Rattus norvegicus Abcg1, ATP binding cassette subfamily G member 1

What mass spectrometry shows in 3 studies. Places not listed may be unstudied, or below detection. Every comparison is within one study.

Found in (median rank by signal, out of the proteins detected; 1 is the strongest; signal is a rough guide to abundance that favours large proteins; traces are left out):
NR8383 cells: rank 2100 of 6000 (1 study)
INS-1E cells: rank 5900 of 10000 (1 study)

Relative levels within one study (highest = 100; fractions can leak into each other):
fractions of INS-1E cells: membranes 100, nucleus 55, whole 37

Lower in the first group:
neonatal rat ventricular myocytes in culture | Tbx18 transduction vs GFP transduction | 1.8x (n=5)
rat alveolar macrophage NR8383 cells | iE-DAP (24 h) vs untreated | 1.7x (n=4)
rat alveolar macrophage NR8383 cells | iE-DAP with CDX vs iE-DAP alone | 2.3x (n=4)

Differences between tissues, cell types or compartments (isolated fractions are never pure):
Rattus norvegicus INS-1E cells | membrane fraction vs total lysate | 2.2x higher (n=3)